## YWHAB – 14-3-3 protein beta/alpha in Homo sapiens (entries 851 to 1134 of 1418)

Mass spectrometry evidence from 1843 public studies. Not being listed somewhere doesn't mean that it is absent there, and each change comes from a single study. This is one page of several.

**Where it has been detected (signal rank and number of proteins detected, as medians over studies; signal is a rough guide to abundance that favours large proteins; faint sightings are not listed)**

• SNU-423 cells: rank 1100 of 6600 (1 study)
• myospheres: rank 690 of 2500 (1 study)
• SK-N-SH cells (Homo sapiens with Severe acute respiratory syndrome coronavirus 2): rank 950 of 4600 (1 study)
• Huh7 cells (Homo sapiens with Severe acute respiratory syndrome coronavirus 2): rank 1100 of 5900 (2 studies, 500 to 1700)
• COR-L24 cells: rank 1300 of 8500 (1 study)
• 3D bone model: rank 820 of 3300 (1 study)
• iPSC-derived retinal pigment epithelium: rank 1200 of 7600 (1 study)
• iPSC-derived endothelial cells: rank 1200 of 6700 (1 study)
• SNU-C5 cells: rank 1300 of 8000 (1 study)
• craniopharyngioma: rank 870 of 3600 (1 study)
• JJN-3 cells: rank 1300 of 8400 (1 study)
• TT cells: rank 1300 of 8100 (1 study)
• cerebrospinal fluid: rank 460 of 1000 (6 studies, 300 to 1000)
• SNU-C5 cells (Homo sapiens with Escherichia coli): rank 1400 of 9100 (1 study)
• astrocytes (Homo sapiens with Severe acute respiratory syndrome coronavirus 2): rank 1100 of 5600 (1 study)
• nucleus pulposus: rank 420 of 830 (1 study)
• TEX cells: rank 1200 of 6800 (1 study)
• Huh7 cells (Homo sapiens with SARS coronavirus): rank 1200 of 6500 (1 study)
• right ventricle myocardium: rank 760 of 2600 (1 study)
• HFFF2 cells (Homo sapiens with Human betaherpesvirus 5): rank 1200 of 6800 (1 study)
• Hep3B2.1-7 cells: rank 1200 of 6600 (1 study)
• sural nerve: rank 460 of 920 (1 study)
• midbrain organoids: rank 1000 of 4400 (2 studies, 100 to 1900)
• meningioma: rank 500 of 1100 (3 studies, 100 to 1200)
• H1792 cells: rank 830 of 2900 (1 study)
• trigeminal ganglion: rank 740 of 2300 (1 study)
• SU.86.86 cells: rank 1400 of 7900 (1 study)
• oral squamous cell carcinoma tissue: rank 640 of 1700 (1 study)
• infected red blood cells (Plasmodium falciparum with Homo sapiens): rank 680 of 1900 (1 study)
• osteosarcoma cells: rank 1300 of 7100 (1 study)
• MEL202 R625G-DEG cells: rank 1400 of 7900 (1 study)
• diffuse intrinsic pontine glioma cells: rank 800 of 2600 (1 study)
• uterine fluid: rank 780 of 2400 (1 study)
• MDA-MB-231-LM2 cells: rank 1200 of 5600 (1 study)
• HFF cells infected with parasites (Toxoplasma gondii with Homo sapiens): rank 1000 of 4000 (1 study)
• medulloblastoma tumor: rank 1400 of 8300 (1 study)
• subplate: rank 460 of 830 (1 study)
• RC-K8 cells: rank 1400 of 7800 (1 study)
• iPSC-derived podocytes: rank 940 of 3400 (1 study)
• oocytes: rank 710 of 1900 (1 study)
• iPSC-derived neuronal cells: rank 1400 of 7600 (1 study)
• HLE-B3 cells: rank 1100 of 4600 (1 study)
• cervical squamous cell carcinoma cells: rank 1300 of 6300 (1 study)
• NP/inner annulus fibrosus: rank 510 of 990 (1 study)
• cerebellar white matter: rank 490 of 890 (1 study)
• VL-17A cells: rank 1300 of 6100 (1 study)
• astrocytes (Homo sapiens with Human immunodeficiency virus 1 with Severe acute respiratory syndrome coronavirus 2): rank 1200 of 5600 (1 study)
• striatum: rank 480 of 840 (1 study)
• synovial membrane: rank 1400 of 7000 (1 study)
• PEO1 cells: rank 1300 of 6300 (1 study)
• giant cell tumor of bone cells: rank 1400 of 7000 (1 study)
• chorionic villi: rank 570 of 1100 (2 studies, 360 to 790)
• NCI-H929 cells: rank 1600 of 8500 (1 study)
• BT40 cells: rank 1200 of 4600 (1 study)
• SF188 cells: rank 930 of 2800 (1 study)
• aqueous humor: rank 650 of 1400 (2 studies, 360 to 940)
• KYSE-270 cells: rank 1600 of 8300 (1 study)
• air-liquid interface bronchial epithelial cultures (Homo sapiens with Rhinovirus C): rank 800 of 1900 (1 study)
• RH36 cells: rank 1200 of 4300 (1 study)
• 1411H cells: rank 850 of 2100 (1 study)
• meninges: rank 980 of 2800 (2 studies, 380 to 1600)
• vertebral bone marrow: rank 520 of 760 (1 study)
• N/TERT-1 keratinocytes: rank 1600 of 6900 (1 study)
• dorsal subventricular zone: rank 530 of 770 (1 study)
• OV231 cells: rank 1600 of 7200 (1 study)
• stem cell-derived cerebral organoids: rank 1400 of 5600 (1 study)
• breast lobules: rank 590 of 900 (1 study)
• THP-1 macrophages (Homo sapiens with Vaccinia virus): rank 1700 of 7200 (1 study)
• NUGC-4 cells: rank 950 of 2300 (1 study)
• NCH82 cells: rank 1000 of 2600 (1 study)
• type 1 skeletal muscle fibers: rank 890 of 1900 (1 study)
• dental plaque (microbial community with Homo sapiens): rank 1000 of 2500 (1 study)
• SCaBER cells: rank 1600 of 5400 (1 study)
• proximal tubular epithelial cells: rank 1700 of 6400 (1 study)
• type 2 skeletal muscle fibers: rank 960 of 1900 (1 study)
• low-grade serous ovarian cancer cells: rank 1300 of 3400 (1 study)
• nasal mucosa: rank 1100 of 2400 (2 studies, 200 to 2000)
• cancer cell lines: rank 2000 of 6900 (2 studies, 910 to 3000)
• Huh7 cells (Homo sapiens with MERS coronavirus): rank 2100 of 6900 (1 study)
• fibroblasts (Homo sapiens with Human betaherpesvirus 5): rank 2200 of 6900 (1 study)
• RMG-1 cells: rank 1400 of 2500 (1 study)
• pleura: rank 2300 of 5500 (1 study)
• iPSC-derived cardioids: rank 2100 of 4600 (1 study)
• CHME3 cells: rank 1900 of 3800 (1 study)
• D283 Med cells: rank 4200 of 9600 (1 study)

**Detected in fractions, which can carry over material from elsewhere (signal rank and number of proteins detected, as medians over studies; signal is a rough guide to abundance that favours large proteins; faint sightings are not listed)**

• IMR-90 cells, soluble fraction: rank 23 of 7100 (1 study)
• engineered vascular tissue, soluble extract: rank 56 of 8100 (1 study)
• endothelial cells, soluble fraction: rank 17 of 530 (1 study)
• THP-1 cells, culture medium: rank 36 of 2000 (1 study)
• BEAS-2B cells, cytoplasm: rank 52 of 3800 (1 study)
• brain microvascular endothelial cells, culture medium: rank 37 of 1700 (1 study)
• MDA-MB-231 cells, cytosol: rank 66 of 4200 (1 study)
• cerebral cortex, synaptosomes: rank 30 of 840 (1 study)
• HT-29 cells, extracellular vesicles: rank 55 of 2300 (1 study)
• HT-29 cells, culture medium: rank 57 of 2200 (1 study)
• tumoroids, culture medium: rank 34 of 760 (1 study)
• iPSC-derived motor neurons, synaptosomes: rank 72 of 3300 (1 study)
• pancreatic ductal adenocarcinoma cells, secretome: rank 72 of 3100 (1 study)
• H1299 cells, extracellular vesicles: rank 34 of 640 (1 study)
• U937 cells, culture medium: rank 63 of 2100 (1 study)
• nasal epithelial cells, mucus: rank 89 of 4000 (1 study)
• MDA-MB-231 cells, membranes: rank 95 of 4300 (1 study)
• BxPC-3 cells, culture medium: rank 76 of 2600 (1 study)
• DiFi cells, supermeres: rank 50 of 1100 (2 studies, 46 to 54)
• LS1034 cells, culture medium: rank 120 of 5700 (1 study)
• MHCC97L cells, culture medium: rank 51 of 1100 (1 study)
• NB-EBC1 cells, plasma membrane: rank 110 of 5000 (1 study)
• activated naive B cells, cytoplasm: rank 37 of 560 (1 study)
• neutrophils, cytosol: rank 50 of 980 (2 studies, 49 to 50)
• LoVo cells, culture medium: rank 74 of 2100 (1 study)
• engineered vascular tissue, ECM-enriched extract (guanidine): rank 150 of 7800 (1 study)
• bronchial epithelial cells, mucus: rank 110 of 4000 (1 study)
• SW480 cells, culture medium: rank 100 of 3700 (2 studies, 90 to 120)
• neuroblastoma tumoroids, culture medium: rank 60 of 1200 (1 study)
• MIA PaCa-2 cells, soluble fraction: rank 78 of 2000 (1 study)
• COLO 205 cells, culture medium: rank 84 of 2200 (1 study)
• fetal cortex cerebroids, cellular CHAPS-soluble fraction: rank 93 of 2700 (1 study)
• umbilical vein endothelial cells, culture medium: rank 20 of 120 (1 study)
• HepG2 cells, culture medium: rank 61 of 1100 (1 study)
• regulatory T cells, extracellular vesicles: rank 55 of 840 (1 study)
• lung, soluble fraction: rank 91 of 2300 (1 study)
• frontal cortex, sarkosyl-insoluble fraction: rank 89 of 2100 (1 study)
• MCF-7 cells, culture medium: rank 47 of 580 (1 study)
• 3D bone model, culture medium: rank 95 of 2300 (1 study)
• MDS-L cells, nucleus: rank 98 of 2400 (1 study)
• JEG-3 cells, extracellular vesicles (Homo sapiens with Zika virus): rank 82 of 1600 (1 study)
• BJ fibroblasts, protein aggregates: rank 79 of 1500 (1 study)
• parietal cortex, extracellular matrix: rank 50 of 590 (1 study)
• 16HBE14o- cells, microvesicles (Homo sapiens with Mycobacteroides abscessus): rank 140 of 4500 (1 study)
• MDA-MB-231 cells, extracellular vesicles: rank 87 of 1800 (7 studies, 54 to 240)
• THP-1 macrophages, culture medium: rank 73 of 1200 (3 studies, 35 to 100)
• BEAS-2B cells, nucleus: rank 130 of 3600 (1 study)
• apoptotic bodies, extracellular vesicles: rank 100 of 2200 (1 study)
• monocyte-derived macrophages, culture medium: rank 67 of 930 (1 study)
• HUVEC, culture medium: rank 120 of 3100 (1 study)
• IMR-90 cells, insoluble fraction: rank 190 of 7300 (1 study)
• SiHa cells, cytoplasm: rank 100 of 2200 (1 study)
• vascular smooth muscle cells, extracellular vesicles: rank 140 of 3900 (1 study)
• breast cancer cell lines, culture medium: rank 88 of 1500 (1 study)
• HS-5 cells, culture medium: rank 100 of 1900 (1 study)
• foreskin fibroblasts, cytoplasm: rank 180 of 5900 (1 study)
• prostate cancer cells, culture medium: rank 140 of 3600 (2 studies, 53 to 230)
• granulosa cells, culture medium: rank 22 of 85 (1 study)
• HL-60 cells, culture medium: rank 25 of 110 (1 study)
• CD8+ T cells, extracellular vesicles: rank 58 of 580 (1 study)
• CD4+ T cells, extracellular vesicles: rank 77 of 1000 (1 study)
• pancreatic cancer cells, culture medium: rank 91 of 1300 (1 study)
• ARPE-19 cells, extracellular vesicles: rank 100 of 1700 (1 study)
• fibroblasts, mitochondria-enriched membranes: rank 140 of 3100 (1 study)
• HPDE cells, culture medium: rank 110 of 2000 (1 study)
• Man-13 embryonic stem cells, culture medium: rank 120 of 2300 (1 study)
• U2OS cells, mitochondria-enriched membranes: rank 160 of 3900 (1 study)
• placenta, culture medium: rank 52 of 360 (1 study)
• RPE-1 cells, culture medium: rank 31 of 130 (1 study)
• cerebral cortex, insoluble fraction: rank 95 of 1200 (1 study)
• H69AR cells, membranes: rank 79 of 830 (1 study)
• SW480 cells, extracellular vesicles: rank 110 of 1600 (2 studies, 100 to 120)
• LoVo cells, extracellular vesicles: rank 120 of 2000 (1 study)
• retina, lysis buffer extract: rank 190 of 4400 (1 study)
• NCCIT cells, membranes: rank 170 of 3400 (1 study)
• HaCaT cells, culture medium: rank 97 of 1100 (3 studies, 94 to 270)
• adipose-derived mesenchymal stromal cells, culture medium: rank 180 of 3700 (2 studies, 67 to 290)
• frontal cortex, extracellular matrix: rank 88 of 900 (1 study)
• neuroblastoma xenograft, plasma membrane: rank 190 of 4300 (1 study)
• HNSCC cell lines, culture medium: rank 160 of 3000 (1 study)
• iPSC-derived astrocytes, extracellular vesicles: rank 180 of 3600 (1 study)
• iPSC-derived cardiomyocytes, culture medium: rank 120 of 1500 (1 study)
• brain, extracellular vesicles: rank 150 of 2400 (2 studies, 72 to 220)
• brain, total lysate: rank 99 of 1100 (1 study)
• keratinocytes, culture medium: rank 120 of 1600 (1 study)
• aorta, anion exchange early peak: rank 100 of 1200 (1 study)
• endothelial cell-pericyte junctions, cell-cell junctions: rank 78 of 630 (1 study)
• NGP cells, plasma membrane: rank 230 of 5500 (1 study)
• adipocytes, culture medium: rank 120 of 1600 (1 study)
• HEK293 cells, soluble fraction: rank 210 of 4300 (1 study)
• substantia nigra, neuromelanin granules: rank 130 of 1800 (1 study)
• MDA-MB-231 cells, nucleus: rank 220 of 4600 (1 study)
• seminal plasma, extracellular vesicles: rank 150 of 2200 (1 study)
• JEG-3 cells, extracellular vesicles: rank 130 of 1600 (1 study)
• trophectoderm stem cells, extracellular vesicles: rank 160 of 2300 (1 study)
• myotubes, culture medium: rank 160 of 2500 (1 study)
• Caco-2 cells, extracellular vesicles: rank 140 of 1700 (1 study)
• COLO 205 cells, extracellular vesicles: rank 160 of 2100 (1 study)
• induced pluripotent stem cells, culture medium: rank 140 of 1600 (1 study)
• pancreatic stellate cells, culture medium: rank 160 of 2100 (1 study)
• MCF10A cells, extracellular vesicles: rank 110 of 1000 (3 studies, 66 to 130)
• BxPC-3 cells, extracellular vesicles: rank 210 of 3600 (2 studies, 150 to 270)
• A549 cells, early endosomes (Homo sapiens with Influenza A virus): rank 300 of 7400 (1 study)
• fibroblasts, cytosol: rank 280 of 6100 (1 study)
• dental pulp stem cells, culture medium: rank 170 of 2300 (1 study)
• Jurkat cells, extracellular vesicles: rank 200 of 3100 (2 studies, 140 to 260)
• Caco-2 cells, culture medium: rank 160 of 2100 (2 studies, 66 to 260)
• breast cancer bone metastatic cells, Dact1 condensates: rank 120 of 1100 (1 study)
• retina, extracellular vesicles: rank 130 of 1300 (1 study)
• HCT116 cells, extracellular vesicles: rank 160 of 1800 (1 study)
• K562 cells, lysosomal insoluble fraction: rank 220 of 3600 (1 study)
• blood, depleted of abundant proteins: rank 120 of 1100 (1 study)
• frontal cortex, high-speed pellet: rank 120 of 1100 (1 study)
• fibroblasts, cytosol (Homo sapiens with Murine respirovirus): rank 280 of 5900 (1 study)
• MEG-01 cells, secretome: rank 180 of 2300 (1 study)
• kidney organoids, extracellular matrix: rank 220 of 3500 (1 study)
• prefrontal cortex, extracellular matrix: rank 69 of 350 (1 study)
• NBL-S cells, plasma membrane: rank 260 of 4800 (1 study)
• subventricular zone, extracellular matrix: rank 98 of 700 (1 study)
• A549 cells, culture medium: rank 200 of 2900 (2 studies, 120 to 280)
• HEK293F cells, cytoplasm: rank 280 of 5700 (1 study)
• PC-3 cells, extracellular vesicles: rank 120 of 1000 (3 studies, 82 to 190)
• DOK cells, migrasomes: rank 180 of 2300 (1 study)
• pancreatic cancer cell lines, nucleus: rank 200 of 2800 (1 study)
• pancreatic cancer stem cells, culture medium: rank 140 of 1400 (1 study)
• SK-N-BE(2)-C cells, plasma membrane: rank 270 of 4900 (1 study)
• amniotic epithelial cells, culture medium: rank 120 of 890 (1 study)
• natural killer cells, extracellular vesicles: rank 100 of 700 (1 study)
• middle frontal gyrus, membranes: rank 160 of 1700 (1 study)
• hippocampus, extracellular vesicles: rank 120 of 870 (1 study)
• brain white matter, myelin: rank 270 of 4600 (1 study)
• circulating angiogenic cells, culture medium: rank 140 of 1100 (1 study)
• A549 cells, late endosomes (Homo sapiens with Influenza A virus): rank 350 of 7200 (1 study)
• MDA-MB-231 cells, exosomes: rank 94 of 530 (1 study)
• HCT116 cells, culture medium: rank 200 of 2400 (2 studies, 160 to 240)
• virions (Human betaherpesvirus 5 with Homo sapiens): rank 200 of 2300 (2 studies, 190 to 210)
• SUIT-2 cells, culture medium: rank 180 of 1900 (1 study)
• glioblastoma cells, culture medium: rank 200 of 2300 (2 studies, 63 to 330)
• MDA-MB-468 cells, culture medium: rank 200 of 2400 (1 study)
• 16HBE14o- cells, microvesicles: rank 260 of 3800 (1 study)
• hippocampus, lysis buffer extract: rank 270 of 4300 (1 study)
• KM12L4a cells, culture medium: rank 220 of 2700 (1 study)
• umbilical vein endothelial cells, mitochondria (Homo sapiens with Acinetobacter baumannii): rank 210 of 2600 (1 study)
• hippocampus, extracellular matrix: rank 94 of 500 (1 study)
• MDA-MB-231 cells, culture medium: rank 200 of 2300 (4 studies, 73 to 410)
• WI-26 fibroblasts, culture medium: rank 190 of 2000 (1 study)
• Expi293F cells, extracellular vesicles: rank 230 of 2900 (1 study)
• iPSC-derived astrocytes, culture medium: rank 240 of 3100 (1 study)
• ASC52telo cells, extracellular vesicles: rank 260 of 3700 (1 study)
• MCF-7 cells, extracellular vesicles: rank 200 of 2100 (3 studies, 190 to 210)
• retina, RIPA buffer extract: rank 300 of 4600 (1 study)
• amniotic fluid, extracellular vesicles: rank 260 of 3400 (3 studies, 120 to 270)
• LAPC-4 cells, extracellular vesicles: rank 330 of 5600 (1 study)
• stem cells from human exfoliated deciduous teeth, culture medium: rank 210 of 2100 (1 study)
• blood vessel organoids, secretome: rank 100 of 510 (1 study)
• bone marrow mesenchymal stromal cells, culture medium: rank 200 of 1900 (1 study)
• iPSC-derived astrocytes, extracellular vesicles (Homo sapiens with JC polyomavirus): rank 270 of 3600 (1 study)
• PANC-1 cells, culture medium: rank 210 of 2200 (2 studies, 170 to 250)
• HUVEC, extracellular vesicles (Homo sapiens with Zika virus): rank 120 of 660 (1 study)
• HCT116 cells, membranes: rank 280 of 3800 (1 study)
• AsPC-1 cells, culture medium: rank 170 of 1300 (1 study)
• fetal cortex cerebroids, soluble ECM fraction: rank 240 of 2800 (1 study)
• prefrontal cortex, large extracellular vesicles: rank 150 of 1100 (1 study)
• HEK293T cells, microsomes: rank 380 of 6400 (1 study)
• ascites, extracellular vesicles: rank 190 of 1600 (2 studies, 150 to 240)
• LN-308 cells, culture medium: rank 160 of 1100 (1 study)
• NLF cells, plasma membrane: rank 320 of 4300 (1 study)
• SK-MEL-147 cells, extracellular vesicles: rank 110 of 500 (1 study)
• cerebral cortex, microvessels: rank 380 of 6100 (1 study)
• BJAB cells, cell surface: rank 150 of 940 (1 study)
• MHCCLM3 cells, extracellular vesicles: rank 190 of 1500 (1 study)
• PLB-985 cells, extracellular vesicles (Homo sapiens with Aspergillus fumigatus): rank 190 of 1500 (1 study)
• PLB-985 cells, extracellular vesicles: rank 190 of 1500 (1 study)
• wound fluid, peptide fraction (<30 kDa filtrate): rank 140 of 840 (1 study)
• MRC-5 cells, membranes: rank 140 of 870 (1 study)
• IMR-5 cells, plasma membrane: rank 330 of 4500 (1 study)
• prefrontal cortex, extracellular vesicles: rank 140 of 820 (1 study)
• MOLM-14 cells, extracellular vesicles: rank 260 of 2800 (1 study)
• SK-N-AS cells, plasma membrane: rank 330 of 4400 (1 study)
• KG-1a cells, SMA-resistant membranes: rank 260 of 2700 (1 study)
• HEK293 cells, nucleoplasm: rank 310 of 3700 (2 studies, 150 to 460)
• caudate nucleus, extracellular vesicles: rank 150 of 840 (1 study)
• mesenchymal stem cells, culture medium: rank 160 of 950 (1 study)
• platelets, extracellular vesicles: rank 93 of 340 (1 study)
• aortic valve, extracellular vesicles: rank 150 of 900 (1 study)
• platelets, secretome: rank 220 of 1900 (1 study)
• stomach, ultrafiltrate below 10 kDa: rank 210 of 1700 (1 study)
• SU-DHL-5 cells, chromatin: rank 300 of 3400 (1 study)
• MDA-MB-231 cells, sheddome supernatant: rank 240 of 2100 (1 study)
• SK-OV-3 cells, extracellular vesicles: rank 180 of 1200 (1 study)
• red blood cells, membranes: rank 180 of 1100 (1 study)
• HEK293 cells, cytosol: rank 250 of 2200 (2 studies, 220 to 270)
• 16HBE14o- cells, extracellular vesicles: rank 160 of 830 (1 study)
• mesenchymal stromal cells, extracellular vesicles: rank 250 of 2200 (1 study)
• salivary pellicle, pellicle: rank 120 of 450 (1 study)
• spinal microtissues, culture medium: rank 160 of 830 (1 study)
• cerebellum, extracellular matrix: rank 110 of 390 (1 study)
• HPDE H6c7 cells, culture medium: rank 130 of 510 (1 study)
• HIPEC cells, extracellular vesicles: rank 270 of 2200 (1 study)